Znf385b (Zinc finger protein 385B), Mus musculus

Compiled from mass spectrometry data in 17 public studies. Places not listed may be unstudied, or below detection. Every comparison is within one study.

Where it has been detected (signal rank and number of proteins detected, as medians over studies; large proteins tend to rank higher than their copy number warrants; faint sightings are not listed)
• ovary  rank 3000 of 7900 (1 study)
• retina  rank 3000 of 5300 (4 studies, 1200 to 3700)
• neural retina  rank 3400 of 6200 (2 studies)
• forebrain excitatory neurons  rank 3200 of 4700 (1 study)
• brain  rank 4700 of 9400 (3 studies, 4500 to 5100)
• cerebellum  rank 4600 of 6900 (3 studies, 4100 to 4900)
• hippocampal neurons  rank 5200 of 8000 (1 study)
• striatum  rank 5600 of 8800 (1 study)
• cortical neurons  rank 5900 of 8600 (1 study)
• liver  rank 7400 of 11000 (1 study)